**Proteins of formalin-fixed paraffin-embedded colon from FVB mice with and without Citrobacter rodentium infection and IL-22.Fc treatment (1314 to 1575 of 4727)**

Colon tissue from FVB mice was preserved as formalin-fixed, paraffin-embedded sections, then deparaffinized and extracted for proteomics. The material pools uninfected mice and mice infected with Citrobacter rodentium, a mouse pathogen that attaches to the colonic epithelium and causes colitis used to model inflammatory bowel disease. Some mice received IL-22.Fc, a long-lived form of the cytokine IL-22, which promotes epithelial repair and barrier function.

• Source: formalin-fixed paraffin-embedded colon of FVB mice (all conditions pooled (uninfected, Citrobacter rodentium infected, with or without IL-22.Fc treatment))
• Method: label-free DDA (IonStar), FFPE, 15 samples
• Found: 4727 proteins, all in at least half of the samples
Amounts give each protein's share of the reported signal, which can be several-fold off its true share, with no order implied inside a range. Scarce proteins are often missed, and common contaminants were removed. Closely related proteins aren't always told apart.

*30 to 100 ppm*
• A1bg (Alpha-1B-glycoprotein)
• Abhd12 (Lysophosphatidylserine lipase ABHD12)
• Acaca (Acetyl-CoA carboxylase 1)
• Ahcyl1 (S-adenosylhomocysteine hydrolase-like protein 1)
• Ahsa1 (Activator of 90 kDa heat shock protein ATPase homolog 1)
• Aldh6a1 (Methylmalonate-semialdehyde/malonate-semialdehyde dehydrogenase [acylating], mitochondrial)
• Amy2a5 (Pancreatic alpha-amylase 2a5)
• Ap1m2 (AP-1 complex subunit mu-2)
• Ap1s1 (AP-1 complex subunit sigma-1A)
• Ap1s2 (AP-1 complex subunit sigma-2)
• Apex1 (DNA repair nuclease/redox regulator APEX1)
• Api5 (Apoptosis inhibitor 5)
• Apoa4 (Apolipoprotein A-IV)
• Apoe (Apolipoprotein E)
• Apoh (Beta-2-glycoprotein 1)
• Aprt (Adenine phosphoribosyltransferase)
• Arhgdib (Rho GDP-dissociation inhibitor 2)
• Arl8b (ADP-ribosylation factor-like protein 8B)
• Arpc1a (Actin-related protein 2/3 complex subunit 1A)
• As3mt (Arsenite methyltransferase)
• Asah1 (Acid ceramidase)
• Atp2b2 (Plasma membrane calcium-transporting ATPase 2)
• Atp5mg (ATP synthase F(0) complex subunit g, mitochondrial)
• Atxn2l (Ataxin-2-like protein)
• B4galnt2 (Beta-1,4 N-acetylgalactosaminyltransferase 2)
• Bag3 (BAG family molecular chaperone regulator 3)
• Bag6 (Large proline-rich protein BAG6)
• Baz1b (Tyrosine-protein kinase BAZ1B)
• Bckdk (Branched-chain alpha-ketoacid dehydrogenase kinase)
• Bgn (Biglycan)
• Bphl (Serine hydrolase BPHL)
• Brox (BRO1 domain-containing protein BROX)
• Bzw2 (eIF5-mimic protein 1)
• Cab39 (Calcium-binding protein 39)
• Cavin2 (Caveolae-associated protein 2)
• Cbx1 (Chromobox protein homolog 1)
• Ccar2 (Cell cycle and apoptosis regulator protein 2)
• Cd177 (CD177 antigen)
• Cd38 (ADP-ribosyl cyclase/cyclic ADP-ribose hydrolase 1)
• Cdc16 (Cell division cycle protein 16 homolog)
• Cdc37 (Hsp90 co-chaperone Cdc37)
• Cdv3 (Protein CDV3)
• Celf1 (CUGBP Elav-like family member 1)
• Cggbp1 (CGG triplet repeat-binding protein 1)
• Chaf1b (Chromatin assembly factor 1 subunit B)
• Chd5 (Chromodomain-helicase-DNA-binding protein 5)
• Chil4 (Chitinase-like protein 4)
• Cma1 (Chymase)
• Comt (Catechol O-methyltransferase)
• Coq9 (Ubiquinone biosynthesis protein COQ9, mitochondrial)
• Cpd (Carboxypeptidase D)
• Cps1 (Carbamoyl-phosphate synthase [ammonia], mitochondrial)
• Crk (Adapter molecule crk)
• Csnk1g2 (Casein kinase I isoform gamma-2)
• Csnk2a2 (Casein kinase II subunit alpha')
• Csrp2 (Cysteine and glycine-rich protein 2)
• Cstb (Cystatin-B)
• Ctdsp1 (Carboxy-terminal domain RNA polymerase II polypeptide A small phosphatase 1)
• Cyb5a (Cytochrome b5)
• Ddx6 (Probable ATP-dependent RNA helicase DDX6)
• Decr1 (2,4-dienoyl-CoA reductase [(3E)-enoyl-CoA-producing], mitochondrial)
• Dhrs4 (Dehydrogenase/reductase SDR family member 4)
• Dhrs7 (Dehydrogenase/reductase SDR family member 7)
• Dnaja1 (DnaJ homolog subfamily A member 1)
• Dnajc10 (DnaJ homolog subfamily C member 10)
• Dnajc3 (DnaJ homolog subfamily C member 3)
• Dnph1 (5-hydroxymethyl-dUMP N-hydrolase)
• Dock7 (Dedicator of cytokinesis protein 7)
• Dsc2 (Desmocollin-2)
• Dusp3 (Dual specificity protein phosphatase 3)
• Ecpas (Proteasome adapter and scaffold protein ECM29)
• Efhd1 (EF-hand domain-containing protein D1)
• Eif4g2 (Eukaryotic translation initiation factor 4 gamma 2)
• Eif5a2 (Eukaryotic translation initiation factor 5A-2)
• Eif5b (Eukaryotic translation initiation factor 5B)
• Elp1 (Elongator complex protein 1)
• Emd (Emerin)
• Entpd2 (Ectonucleoside triphosphate diphosphohydrolase 2)
• Erh (Enhancer of rudimentary homolog)
• Erp29 (Endoplasmic reticulum resident protein 29)
• Esrp1 (Epithelial splicing regulatory protein 1)
• Ewsr1 (RNA-binding protein EWS)
• Exoc4 (Exocyst complex component 4)
• Fabp5 (Fatty acid-binding protein 5)
• Fam162a (Protein FAM162A)
• Farsa (Phenylalanine--tRNA ligase alpha subunit)
• Fdps (Farnesyl pyrophosphate synthase)
• Fkbp15 (FK506-binding protein 15)
• Fkbp3 (Peptidyl-prolyl cis-trans isomerase FKBP3)
• Frg1 (Protein FRG1)
• Fut2 (Galactoside alpha-(1,2)-fucosyltransferase 2)
• Galk1 (Galactokinase)
• Galnt12 (Polypeptide N-acetylgalactosaminyltransferase 12)
• Galnt4 (Polypeptide N-acetylgalactosaminyltransferase 4)
• Gfus (GDP-L-fucose synthase)
• Gipc2 (PDZ domain-containing protein GIPC2)
• Gmfb (Glia maturation factor beta)
• Gna11 (Guanine nucleotide-binding protein subunit alpha-11)
• Gnao1 (Guanine nucleotide-binding protein G(o) subunit alpha)
• Gnas (Guanine nucleotide-binding protein G(s) subunit alpha isoforms short)
• Gns (N-acetylglucosamine-6-sulfatase)
• Grhpr (Glyoxylate reductase/hydroxypyruvate reductase)
• Gsdmc (Gasdermin-C)
• Gss (Glutathione synthetase)
• Gtpbp4 (GTP-binding protein 4)
• Hacd3 (Very-long-chain (3R)-3-hydroxyacyl-CoA dehydratase 3)
• Hars2 (Histidine--tRNA ligase, mitochondrial)
• Heatr6 (HEAT repeat-containing protein 6)
• Hip1r (Huntingtin-interacting protein 1-related protein)
• Hmgb3 (High mobility group protein B3)
• Hprt1 (Hypoxanthine-guanine phosphoribosyltransferase)
• Hsd17b10 (3-hydroxyacyl-CoA dehydrogenase type-2)
• Igbp1 (Immunoglobulin-binding protein 1)
• Ighg (Ig gamma-2A chain C region, A allele)
• Iigp1 (Interferon-inducible GTPase 1)
• Impa2 (Inositol monophosphatase 2)
• Ipo5 (Importin-5)
• Ipo7 (Importin-7)
• Ist1 (IST1 homolog)
• Itih5 (Inter-alpha-trypsin inhibitor heavy chain H5)
• Kctd12 (BTB/POZ domain-containing protein KCTD12)
• Khdrbs2 (KH domain-containing, RNA-binding, signal transduction-associated protein 2)
• Klk1 (Kallikrein-1)
• Ktn1 (Kinectin)
• Lamtor1 (Ragulator complex protein LAMTOR1)
• Larp1 (La-related protein 1)
• Ldhb (L-lactate dehydrogenase B chain)
• Letm1 (Mitochondrial proton/calcium exchanger protein)
• Lig1 (DNA ligase 1)
• Lin7c (Protein lin-7 homolog C)
• Lman1 (Protein ERGIC-53)
• Lrrc47 (Leucine-rich repeat-containing protein 47)
• Lsm8 (U6 snRNA-associated Sm-like protein LSm8)
• Lypla1 (Acyl-protein thioesterase 1)
• Macf1 (Microtubule-actin cross-linking factor 1, isoforms 1/2/3/4)
• Man2a1 (Alpha-mannosidase 2)
• Manf (Mesencephalic astrocyte-derived neurotrophic factor)
• Mbnl2 (Muscleblind-like protein 2)
• Memo1 (Protein MEMO1)
• Mff (Mitochondrial fission factor)
• Mical1 ([F-actin]-monooxygenase MICAL1)
• Mrpl3 (Large ribosomal subunit protein uL3m)
• Mrpl38 (Large ribosomal subunit protein mL38)
• Mrpl41 (Large ribosomal subunit protein mL41)
• Mrpl54 (Large ribosomal subunit protein mL54)
• Mrps22 (Small ribosomal subunit protein mS22)
• Mtrex (Exosome RNA helicase MTR4)
• Mustn1 (Musculoskeletal embryonic nuclear protein 1)
• Myo18a (Unconventional myosin-XVIIIa)
• Naca (Nascent polypeptide-associated complex subunit alpha, muscle-specific form)
• Nampt (Nicotinamide phosphoribosyltransferase)
• Nap1l4 (Nucleosome assembly protein 1-like 4)
• Napa (Alpha-soluble NSF attachment protein)
• Ncapd2 (Condensin complex subunit 1)
• Ncbp1 (Nuclear cap-binding protein subunit 1)
• Nckap1 (Nck-associated protein 1)
• Ndufa10 (NADH dehydrogenase [ubiquinone] 1 alpha subcomplex subunit 10, mitochondrial)
• Ndufa13 (NADH dehydrogenase [ubiquinone] 1 alpha subcomplex subunit 13)
• Ndufa7 (NADH dehydrogenase [ubiquinone] 1 alpha subcomplex subunit 7)
• Ndufb5 (NADH dehydrogenase [ubiquinone] 1 beta subcomplex subunit 5, mitochondrial)
• Ndufb7 (NADH dehydrogenase [ubiquinone] 1 beta subcomplex subunit 7)
• Ndufs3 (NADH dehydrogenase [ubiquinone] iron-sulfur protein 3, mitochondrial)
• Ndufs5 (NADH dehydrogenase [ubiquinone] iron-sulfur protein 5)
• Nfkb2 (Nuclear factor NF-kappa-B p100 subunit)
• Nhsl3 (NHS-like protein 3)
• Nipsnap3b (Protein NipSnap homolog 3B)
• Nmi (N-myc-interactor)
• Nop2 (28S rRNA (cytosine-C(5))-methyltransferase)
• Nrdc (Nardilysin)
• Nub1 (NEDD8 ultimate buster 1)
• Nudt5 (ADP-sugar pyrophosphatase)
• Nup35 (Nucleoporin NUP35)
• Oat (Ornithine aminotransferase, mitochondrial)
• Opa1 (Dynamin-like GTPase OPA1, mitochondrial)
• Osgep (tRNA N6-adenosine threonylcarbamoyltransferase)
• Pafah1b1 (Platelet-activating factor acetylhydrolase IB subunit beta)
• Parp12 (Protein mono-ADP-ribosyltransferase PARP12)
• Pcyox1 (Prenylcysteine oxidase 1)
• Pds5a (Sister chromatid cohesion protein PDS5 homolog A)
• Pfkm (ATP-dependent 6-phosphofructokinase, muscle type)
• Pgp (Glycerol-3-phosphate phosphatase)
• Pitpnb (Phosphatidylinositol transfer protein beta isoform)
• Pla2g2a (Phospholipase A2, membrane associated)
• Plxnb2 (Plexin-B2)
• Pmm1 (Phosphomannomutase 1)
• Ppie (Peptidyl-prolyl cis-trans isomerase E)
• Ppp1r12b (Protein phosphatase 1 regulatory subunit 12B)
• Prmt3 (Protein arginine N-methyltransferase 3)
• Prmt5 (Protein arginine N-methyltransferase 5)
• Prp4k (Serine/threonine-protein kinase PRP4 homolog)
• Prpf6 (Pre-mRNA-processing factor 6)
• Prps1 (Ribose-phosphate pyrophosphokinase 1)
• Psap (Prosaposin)
• Psma5 (Proteasome subunit alpha type-5)
• Pura (Transcriptional activator protein Pur-alpha)
• Pxn (Paxillin)
• Pycard (Apoptosis-associated speck-like protein containing a CARD)
• Rab18 (Ras-related protein Rab-18)
• Rasl2-9 (GTP-binding nuclear protein Ran, testis-specific isoform)
• Rdh14 (Retinol dehydrogenase 14)
• Ripk3 (Receptor-interacting serine/threonine-protein kinase 3)
• Rps25 (Small ribosomal subunit protein eS25)
• Rras2 (Ras-related protein R-Ras2)
• Satb2 (DNA-binding protein SATB2)
• Scin (Scinderin)
• Sdhd (Succinate dehydrogenase [ubiquinone] cytochrome b small subunit, mitochondrial)
• Sec23a (Protein transport protein Sec23A)
• Sec24a (Protein transport protein Sec24A)
• Serhl (Serine hydrolase-like protein)
• Sf1 (Splicing factor 1)
• Sf3a3 (Splicing factor 3A subunit 3)
• Sfrp1 (Secreted frizzled-related protein 1)
• Sgta (Small glutamine-rich tetratricopeptide repeat-containing protein alpha)
• Shmt1 (Serine hydroxymethyltransferase, cytosolic)
• Slc25a1 (Tricarboxylate transport protein, mitochondrial)
• Slc44a1 (Choline transporter-like protein 1)
• Sltm (SAFB-like transcription modulator)
• Smarca2 (SWI/SNF-related matrix-associated actin-dependent regulator of chromatin subfamily A member 2)
• Smarcc2 (SWI/SNF complex subunit SMARCC2)
• Smc2 (Structural maintenance of chromosomes protein 2)
• Smchd1 (Structural maintenance of chromosomes flexible hinge domain-containing protein 1)
• Snrpa1 (U2 small nuclear ribonucleoprotein A')
• Snrpb (Small nuclear ribonucleoprotein-associated protein B)
• Snrpd3 (Small nuclear ribonucleoprotein Sm D3)
• Snw1 (SNW domain-containing protein 1)
• Snx5 (Sorting nexin-5)
• Sod2 (Superoxide dismutase [Mn], mitochondrial)
• Sptb (Spectrin beta chain, erythrocytic)
• Src (Proto-oncogene tyrosine-protein kinase Src)
• Srrm2 (Serine/arginine repetitive matrix protein 2)
• Srsf2 (Serine/arginine-rich splicing factor 2)
• Strbp (Spermatid perinuclear RNA-binding protein)
• Strn3 (Striatin-3)
• Sub1 (Activated RNA polymerase II transcriptional coactivator p15)
• Suclg2 (Succinate--CoA ligase [GDP-forming] subunit beta, mitochondrial)
• Sult1b1 (Sulfotransferase 1B1)
• Sun1 (SUN domain-containing protein 1)
• Svil (Supervillin)
• Tamm41 (Phosphatidate cytidylyltransferase, mitochondrial)
• Tap2 (Antigen peptide transporter 2)
• Tbcd (Tubulin-specific chaperone D)
• Tgfb1i1 (Transforming growth factor beta-1-induced transcript 1 protein)
• Thy1 (Thy-1 membrane glycoprotein)
• Tinagl1 (Tubulointerstitial nephritis antigen-like)
• Tm9sf3 (Transmembrane 9 superfamily member 3)
• Tmed2 (Transmembrane emp24 domain-containing protein 2)
• Tmed3 (Transmembrane emp24 domain-containing protein 3)
• Tmem30a (Cell cycle control protein 50A)
• Tmem43 (Transmembrane protein 43)
• Tppp3 (Tubulin polymerization-promoting protein family member 3)
• Tsn (Translin)
• Ttll12 (Tubulin--tyrosine ligase-like protein 12)
• Twf1 (Twinfilin-1)
• U2af2 (Splicing factor U2AF 65 kDa subunit)
• Uba2 (SUMO-activating enzyme subunit 2)
• Ube2n (Ubiquitin-conjugating enzyme E2 N)
• Ugt1a2 (UDP-glucuronosyltransferase 1-2)
• Wbp2 (WW domain-binding protein 2)
• Xpnpep1 (Xaa-Pro aminopeptidase 1)
• Ythdf2 (YTH domain-containing family protein 2)
• Zc3hav1 (Zinc finger CCCH-type antiviral protein 1)
• Znf207 (BUB3-interacting and GLEBS motif-containing protein ZNF207)